# Effect of 24 h cycloheximide on the proteome of wild-type Arabidopsis seedlings

Fifteen-day-old wild-type Arabidopsis thaliana (Col-0) seedlings grown on sucrose agar were transferred to liquid medium for 24 h, with or without 200 µM cycloheximide. Cycloheximide inhibits translation on cytosolic 80S ribosomes, so proteins encoded in the nucleus and degraded quickly fall in level, whereas long-lived proteins and those translated in the chloroplast change little.

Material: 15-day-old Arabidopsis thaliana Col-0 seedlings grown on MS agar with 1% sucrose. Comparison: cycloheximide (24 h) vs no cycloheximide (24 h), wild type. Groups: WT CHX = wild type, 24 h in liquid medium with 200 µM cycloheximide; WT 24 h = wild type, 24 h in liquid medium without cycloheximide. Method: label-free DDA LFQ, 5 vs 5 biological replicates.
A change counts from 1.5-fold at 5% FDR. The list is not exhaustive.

Of 4321 proteins compared, 11 were higher and 147 lower in “WT CHX” than in “WT 24 h”.

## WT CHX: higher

| gene | accession | protein name | factor | same direction in | q |
| --- | --- | --- | --- | --- | --- |
| At2g45180 | AT2G45180 | At2g45180 | 8-fold | 5/5 | 0.04 |
| SBT3.13 | Q8GUK4 | Subtilisin-like protease SBT3.13 | 7.1-fold | 3/3 | 0.03 |
| ENODL17 | Q39131 | Early nodulin-like protein 17 | 2.8-fold | 5/5 | 0.02 |
| At4g27450 | AT4G27450 | (thale cress) hypothetical protein | 2.6-fold | 5/5 | 0.003 |
| LAP3 | Q8RX72 | Leucine aminopeptidase 3, chloroplastic | 2.1-fold | 5/5 | 0.04 |
| At5g51010 | AT5G51010 | Rubredoxin-like superfamily protein | 2-fold | 5/5 | 0.03 |
| HIR3 | Q9SRH6 | Hypersensitive-induced response protein 3 | 2-fold | 5/5 | 0.02 |
| At2g28050 | Q9ZUU7 | Pentatricopeptide repeat-containing protein At2g28050 | 1.8-fold | 4/4 | 0.006 |
| RD21B | Q9FMH8 | Probable cysteine protease RD21B | 1.8-fold | 5/5 | 0.01 |
| AT3G53990 | AT3G53990 |  | 1.6-fold | 5/5 | 0.02 |
| DHAPRD | Q9SCX9 | Glycerol-3-phosphate dehydrogenase [NAD(+)] 1, chloroplastic | 1.6-fold | 5/5 | 0.02 |

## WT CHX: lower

| gene | accession | description | factor | same direction in | q |
| --- | --- | --- | --- | --- | --- |
| CHLH | Q9FNB0 | Magnesium-chelatase subunit ChlH, chloroplastic | 140-fold | 5/5 | 6e-10 |
| AHB1 | O24520 | Anaerobic nitrite reductase AHB1 | 23-fold | 4/4 | 0.05 |
| THIC | O82392 | Phosphomethylpyrimidine synthase, chloroplastic | 8.8-fold | 3/3 | 0.0005 |
| THI1 | Q38814 | Thiamine thiazole synthase, chloroplastic | 8.5-fold | 5/5 | 5e-07 |
| APR2 | P92981 | 5'-adenylylsulfate reductase 2, chloroplastic | 5.5-fold | 5/5 | 0.0003 |
| GAE6 | Q9LIS3 | UDP-glucuronate 4-epimerase 6 | 5.2-fold | 2/2 | 0.005 |
| APR3 | P92980 | 5'-adenylylsulfate reductase 3, chloroplastic | 4.9-fold | 4/4 | 0.0007 |
| SWEET11 | Q9SMM5 | Bidirectional sugar transporter SWEET11 | 4.2-fold | 2/2 | 0.02 |
| CHS | P13114 | Chalcone synthase | 4.1-fold | 5/5 | 0.04 |
| KOR | Q38890 | Endoglucanase 25 | 4-fold | 5/5 | 0.0005 |
| DXS | Q38854 | 1-deoxy-D-xylulose-5-phosphate synthase, chloroplastic | 4-fold | 5/5 | 5e-05 |
| NMT3 | Q9C6B9 | Phosphoethanolamine N-methyltransferase 3 | 3.9-fold | 5/5 | 0.0004 |
| At4g36390 | Q8H0V1 | CDK5RAP1-like protein | 3.8-fold | 4/4 | 0.002 |
| GUN4 | Q9LX31 | Tetrapyrrole-binding protein, chloroplastic | 3.8-fold | 5/5 | 0.0006 |
| AT5G54940 | AT5G54940 |  | 3.5-fold | 5/5 | 0.01 |
| At1g50920 | Q9C6I8 | Nucleolar GTP-binding protein 1 | 3.4-fold | 5/5 | 0.0003 |
| At1g22410 | AT1G22410 | Phospho-2-dehydro-3-deoxyheptonate aldolase | 3.2-fold | 5/5 | 0.0003 |
| ABCF5 | Q9LV93 | ABC transporter F family member 5 | 3.2-fold | 5/5 | 0.002 |
| HEMA1 | P42804 | Glutamyl-tRNA reductase 1, chloroplastic | 3-fold | 3/3 | 0.001 |
| TIM23-2 | Q38820 | Mitochondrial import inner membrane translocase subunit TIM23-2 | 3-fold | 5/5 | 0.0001 |
| DHS1 | P29976 | Phospho-2-dehydro-3-deoxyheptonate aldolase 1, chloroplastic | 3-fold | 5/5 | 0.0004 |
| ORRM2 | Q9FIU6 | Organelle RRM domain-containing protein 2, mitochondrial | 3-fold | 3/3 | 0.0005 |
| NIA1 | P11832 | Nitrate reductase [NADH] 1 | 2.9-fold | 5/5 | 0.001 |
| XTH24 | P24806 | Xyloglucan endotransglucosylase/hydrolase protein 24 | 2.9-fold | 5/5 | 0.001 |
| MAM3 | Q9FN52 | Methylthioalkylmalate synthase 3, chloroplastic | 2.8-fold | 4/4 | 0.01 |
| RH39 | Q56X76 | DEAD-box ATP-dependent RNA helicase 39 | 2.8-fold | 5/5 | 0.008 |
| F3H | Q9S818 | Naringenin,2-oxoglutarate 3-dioxygenase | 2.7-fold | 5/5 | 0.04 |
| At3g24190 | AT3G24190 | AT3g24190/MUJ8_17 | 2.7-fold | 5/5 | 0.03 |
| SUC1 | Q39232 | Sucrose transport protein SUC1 | 2.7-fold | 5/5 | 0.006 |
| PUMPKIN | Q9LSA9 | Uridylate kinase PUMPKIN, chloroplastic | 2.6-fold | 5/5 | 0.001 |
| EMB2750 | Q9SQU6 | Pentatricopeptide repeat-containing protein At3g06430, chloroplastic | 2.6-fold | 3/3 | 0.008 |
| RPL7A | Q9SAI5 | Large ribosomal subunit protein uL30z | 2.6-fold | 5/5 | 0.001 |
| FLS1 | Q96330 | Flavonol synthase/flavanone 3-hydroxylase | 2.5-fold | 4/4 | 0.03 |
| At2g20020 | Q9SL79 | CRS2-associated factor 1, chloroplastic | 2.5-fold | 3/3 | 0.008 |
| At3g18390 | AT3G18390 | EMB1865 | 2.4-fold | 5/5 | 0.03 |
| FAD6 | P46312 | Omega-6 fatty acid desaturase, chloroplastic | 2.3-fold | 5/5 | 0.0001 |
| CYP83A1 | P48421 | Cytochrome P450 83A1 | 2.3-fold | 5/5 | 0.002 |
| SDC | Q9MA74 | Serine decarboxylase | 2.3-fold | 5/5 | 0.008 |
| At5g45950 | Q9FJ41 | GDSL esterase/lipase At5g45950 | 2.3-fold | 4/4 | 0.03 |
| GBSS1 | Q9MAQ0 | Granule-bound starch synthase 1, chloroplastic/amyloplastic | 2.3-fold | 5/5 | 0.03 |
| AK2 | O23653 | Aspartokinase 2, chloroplastic | 2.2-fold | 4/4 | 0.002 |
| ACO4 | Q06588 | 1-aminocyclopropane-1-carboxylate oxidase 4 | 2.2-fold | 5/5 | 0.0004 |
| ABCC3 | Q9LK64 | ABC transporter C family member 3 | 2.2-fold | 4/4 | 0.006 |
| CRD1 | Q9M591 | Magnesium-protoporphyrin IX monomethyl ester [oxidative] cyclase, chloroplastic | 2.2-fold | 5/5 | 0.0005 |
| TIM44-2 | Q5XF06 | Mitochondrial import inner membrane translocase subunit TIM44-2 | 2.2-fold | 5/5 | 0.03 |
| PORB | P21218 | Protochlorophyllide reductase B, chloroplastic | 2.2-fold | 5/5 | 0.03 |
| TPS5 | O23617 | Alpha,alpha-trehalose-phosphate synthase [UDP-forming] 5 | 2.2-fold | 5/5 | 0.02 |
| At2g39670 | AT2G39670 | Radical SAM superfamily protein | 2.1-fold | 5/5 | 0.01 |
| SK2 | Q8GY88 | Shikimate kinase 2, chloroplastic | 2.1-fold | 4/4 | 0.02 |
| ABC1K7 | B9DGY1 | Protein ACTIVITY OF BC1 COMPLEX KINASE 7, chloroplastic | 2.1-fold | 5/5 | 0.0009 |
| At2g21440 | AT2G21440 | Expressed protein | 2.1-fold | 4/4 | 0.03 |
| AT1G70200 | AT1G70200 |  | 2-fold | 5/5 | 0.0003 |
| At2g37990 | Q9SH88 | Ribosome biogenesis regulatory protein homolog | 2-fold | 5/5 | 0.007 |
| RH3 | Q8L7S8 | DEAD-box ATP-dependent RNA helicase 3, chloroplastic | 2-fold | 5/5 | 5e-05 |
| At5g46580 | Q9LS25 | Pentatricopeptide repeat-containing protein At5g46580, chloroplastic | 2-fold | 5/5 | 6e-05 |
| ABC1K8 | Q93Y08 | Protein ACTIVITY OF BC1 COMPLEX KINASE 8, chloroplastic | 2-fold | 5/5 | 0.001 |
| AATP2 | P92935 | ADP,ATP carrier protein 2, chloroplastic | 2-fold | 5/5 | 0.001 |
| KAT5 | Q570C8 | 3-ketoacyl-CoA thiolase 5, peroxisomal | 2-fold | 5/5 | 0.006 |
| FAD7 | P46310 | sn-2 acyl-lipid omega-3 desaturase (ferredoxin), chloroplastic | 2-fold | 5/5 | 0.009 |
| ADNT1 | O04619 | Mitochondrial adenine nucleotide transporter ADNT1 | 2-fold | 5/5 | 0.0005 |
| PSBQ2 | Q41932 | Oxygen-evolving enhancer protein 3-2, chloroplastic | 2-fold | 5/5 | 0.04 |
| CPP1 | Q9FN50 | Protein CHAPERONE-LIKE PROTEIN OF POR1, chloroplastic | 2-fold | 5/5 | 0.02 |
| At4g13615 | AT4G13615 | At4g13612 | 2-fold | 5/5 | 0.04 |
| XTH7 | Q8LER3 | Probable xyloglucan endotransglucosylase/hydrolase protein 7 | 1.9-fold | 5/5 | 0.003 |
| WLIM2B | Q9M047 | LIM domain-containing protein WLIM2b | 1.9-fold | 5/5 | 0.02 |
| At1g28600 | Q94F40 | GDSL esterase/lipase At1g28600 | 1.9-fold | 4/4 | 0.001 |
| BAM3 | O23553 | Beta-amylase 3, chloroplastic | 1.9-fold | 5/5 | 0.002 |
| At3g62530 | AT3G62530 | Uncharacterized protein At3g62530 | 1.9-fold | 5/5 | 0.001 |
| ASPG1 | Q9LS40 | Protein ASPARTIC PROTEASE IN GUARD CELL 1 | 1.9-fold | 5/5 | 0.001 |
| FTSH9 | Q9FIM2 | ATP-dependent zinc metalloprotease FTSH 9, chloroplastic | 1.9-fold | 5/5 | 0.03 |
| OBGL | Q8L7L0 | GTP-binding protein OBGC, chloroplastic | 1.9-fold | 5/5 | 0.009 |
| At4g34950 | AT4G34950 | Uncharacterized protein | 1.9-fold | 5/5 | 0.01 |
| RH7 | Q39189 | DEAD-box ATP-dependent RNA helicase 7 | 1.9-fold | 5/5 | 0.005 |
| RHM1 | Q9SYM5 | Trifunctional UDP-glucose 4,6-dehydratase/UDP-4-keto-6-deoxy-D-glucose 3,5-epimerase/UDP-4-keto-L-rhamnose-reductase RHM1 | 1.9-fold | 5/5 | 0.002 |
| At4g22690 | AT4G22690 | Putative cytochrome P450 protein | 1.9-fold | 5/5 | 0.0003 |
| At1g21680 | AT1G21680 | DPP6 N-terminal domain-like protein | 1.9-fold | 5/5 | 0.04 |
| SSU2 | Q9ZW84 | 3-isopropylmalate dehydratase small subunit 2 | 1.9-fold | 5/5 | 0.04 |
| NOP5-1 | O04658 | Probable nucleolar protein 5-1 | 1.9-fold | 5/5 | 0.03 |
| PAP8 | Q941D3 | Probable plastid-lipid-associated protein 8, chloroplastic | 1.9-fold | 5/5 | 0.0007 |
| ARASP | O80885 | Membrane metalloprotease ARASP, chloroplastic | 1.8-fold | 5/5 | 0.02 |
| At3g53560 | AT3G53560 | Uncharacterized protein | 1.8-fold | 5/5 | 0.02 |
| At4g31210 | AT4G31210 | DNA topoisomerase | 1.8-fold | 4/4 | 0.02 |
| At3g02060 | F4JFJ3 | ATP-dependent DNA helicase At3g02060, chloroplastic | 1.8-fold | 3/3 | 0.03 |
| SGT1A | Q9SUR9 | Protein SGT1 homolog A | 1.8-fold | 4/4 | 0.04 |
| RH47 | Q8W4E1 | DEAD-box ATP-dependent RNA helicase 47, mitochondrial | 1.8-fold | 5/5 | 0.03 |
| AT4G12320 | AT4G12320 |  | 1.8-fold | 5/5 | 0.007 |
| IGMT4/IGMT3/IGMT2 | Q9LPU8 | Indole glucosinolate O-methyltransferase 4 | 1.8-fold | 5/5 | 0.04 |
| WLIM1 | Q94JX5 | LIM domain-containing protein WLIM1 | 1.8-fold | 5/5 | 0.02 |
| RP1 | O49562 | Pyruvate, phosphate dikinase regulatory protein 1, chloroplastic | 1.8-fold | 5/5 | 0.001 |
| FTSH3 | Q84WU8 | ATP-dependent zinc metalloprotease FTSH 3, mitochondrial | 1.8-fold | 5/5 | 0.002 |
| CYP83B1 | O65782 | Cytochrome P450 83B1 | 1.8-fold | 5/5 | 0.03 |
| XTH4 | Q39099 | Xyloglucan endotransglucosylase/hydrolase protein 4 | 1.8-fold | 5/5 | 0.006 |
| At1g21065 | AT1G21065 | Uncharacterized protein At1g21065 | 1.8-fold | 5/5 | 0.02 |
| ATR2 | Q9SUM3 | NADPH--cytochrome P450 reductase 2 | 1.7-fold | 5/5 | 0.01 |
| HDT1 | Q9FVE6 | Histone deacetylase HDT1 | 1.7-fold | 5/5 | 0.02 |
| RH26 | Q9FNM7 | DEAD-box ATP-dependent RNA helicase 26 | 1.7-fold | 5/5 | 0.001 |
| ALS | P17597 | Acetolactate synthase, chloroplastic | 1.7-fold | 5/5 | 0.0004 |
| DSP4 | Q9FEB5 | Phosphoglucan phosphatase DSP4, chloroplastic | 1.7-fold | 5/5 | 0.04 |
| CER26 | Q9SVM9 | Protein ECERIFERUM 26 | 1.7-fold | 5/5 | 0.04 |
| EXPA6 | Q38865 | Expansin-A6 | 1.7-fold | 5/5 | 0.02 |
| FKBP12 | Q8LGG0 | Peptidyl-prolyl cis-trans isomerase FKBP12 | 1.7-fold | 5/5 | 0.02 |
| CYP84A1 | Q42600 | Cytochrome P450 84A1 | 1.7-fold | 5/5 | 0.008 |
| RPS25E/RPS25A | Q9T029 | Small ribosomal subunit protein eS25w | 1.7-fold | 5/5 | 0.003 |
| DHS2 | Q00218 | Phospho-2-dehydro-3-deoxyheptonate aldolase 2, chloroplastic | 1.7-fold | 5/5 | 0.0007 |
| TMK4 | Q9LK43 | Receptor-like kinase TMK4 | 1.6-fold | 4/4 | 0.03 |
| PSRP5 | Q9LER7 | Large ribosomal subunit protein cL37 | 1.6-fold | 5/5 | 0.005 |
| ISU1 | O49627 | Iron-sulfur cluster assembly protein 1 | 1.6-fold | 4/4 | 0.03 |
| EIF4B3 | Q9SZP8 | Eukaryotic translation initiation factor 4B3 | 1.6-fold | 5/5 | 0.02 |
| SBT1.8 | Q9ZUF6 | Subtilisin-like protease SBT1.8 | 1.6-fold | 5/5 | 0.004 |
| HSP70-9 | Q8GUM2 | Heat shock 70 kDa protein 9, mitochondrial | 1.6-fold | 5/5 | 0.02 |
| SKIP | O80653 | SNW/SKI-interacting protein | 1.6-fold | 5/5 | 0.04 |
| FTSH11 | Q9FGM0 | ATP-dependent zinc metalloprotease FTSH 11, chloroplastic/mitochondrial | 1.6-fold | 5/5 | 0.006 |
| EIF2A | Q9FE78 | Eukaryotic translation initiation factor 2 subunit alpha | 1.6-fold | 5/5 | 0.03 |
| At2g37240 | Q9ZUU2 | Thioredoxin-like protein AAED1, chloroplastic | 1.5-fold | 5/5 | 0.03 |
| At3g08030 | AT3G08030 | Uncharacterized protein At3g08030 | 1.5-fold | 5/5 | 0.03 |
| MRL1 | Q0WLC6 | Pentatricopeptide repeat-containing protein MRL1, chloroplastic | 1.5-fold | 5/5 | 0.04 |
| PER31 | Q9LHA7 | Peroxidase 31 | 1.5-fold | 5/5 | 0.02 |
| REC3 | F4HZK4 | Protein REDUCED CHLOROPLAST COVERAGE 3 | 1.5-fold | 5/5 | 0.03 |
| NUCL1 | Q9FVQ1 | Nucleolin 1 | 1.5-fold | 5/5 | 0.02 |

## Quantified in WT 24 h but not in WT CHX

| gene name | accession | name | replicates detected |
| --- | --- | --- | --- |
| CML10 | P30187 | Calmodulin-like protein 10 | 4/5 |
| PER42 | Q9SB81 | Peroxidase 42 | 5/5 |
| ERD15 | Q39096 | Protein EARLY RESPONSIVE TO DEHYDRATION 15 | 5/5 |
| ADS3 | Q949X0 | Palmitoyl-monogalactosyldiacylglycerol delta-7 desaturase, chloroplastic | 5/5 |
| RH14 | Q8H136 | DEAD-box ATP-dependent RNA helicase 14 | 4/5 |
| HTH | Q9S746 | Protein HOTHEAD | 4/5 |
| At5g04600 | AT5G04600 | (thale cress) hypothetical protein | 5/5 |
| CYP71B15 | Q9LW27 | Bifunctional dihydrocamalexate synthase/camalexin synthase | 5/5 |
| EX1 | Q93YW0 | Protein EXECUTER 1, chloroplastic | 5/5 |
| At1g42440 | AT1G42440 | At1g42440/F7F22_7 | 5/5 |
| SQE3 | Q8VYH2 | Squalene epoxidase 3 | 4/5 |
| PLT5 | Q8VZ80 | Polyol transporter 5 | 4/5 |
| NPF6.3 | Q05085 | Protein NRT1/ PTR FAMILY 6.3 | 4/5 |
| EX2 | Q94AT5 | Protein EXECUTER 2, chloroplastic | 4/5 |
| VSR1 | P93026 | Vacuolar-sorting receptor 1 | 4/5 |
| DFRA | P51102 | Dihydroflavonol 4-reductase | 4/5 |
| At5g63180 | Q93Z25 | Probable pectate lyase 22 | 4/5 |
| At2g37160 | AT2G37160 | Uncharacterized protein At2g37160 | 4/5 |
| RH51 | Q9LIH9 | DEAD-box ATP-dependent RNA helicase 51 | 4/5 |
| PIN7 | Q940Y5 | Auxin efflux carrier component 7 | 5/5 |
| CYOP | Q949P2 | Probable cytosolic oligopeptidase A | 4/5 |
| BRIX1-2 | Q9C928 | Ribosome biogenesis protein BRX1 homolog 2 | 4/5 |
| NOB1 | Q9FLL1 | RNA-binding NOB1-like protein | 4/5 |
| At3g21540 | AT3G21540 | Putative WD-repeat protein | 4/5 |
| MRL7 | F4JLC1 | Thioredoxin-like fold domain-containing protein MRL7, chloroplastic | 4/5 |
| LECRK41/LECRK43/LECRK42 | O80939 | L-type lectin-domain containing receptor kinase IV.1 | 4/5 |
| UBL5 | Q9FGZ9 | Ubiquitin-like protein 5 | 4/5 |
| PER47 | Q9SZB9 | Peroxidase 47 | 4/5 |

Most of the strongest decreases are nuclear-encoded chloroplast proteins with known short half-lives or tight regulation: magnesium chelatase subunit H, glutamyl-tRNA reductase and GUN4 of chlorophyll synthesis, THIC and THI1 of thiamine synthesis, and adenylylsulfate reductases. The cytosolic hypoxia-induced hemoglobin AHB1 and nitrate reductase also fall strongly. Flavonoid enzymes (chalcone synthase, F3H) and sugar transporters also fall. Increases are few.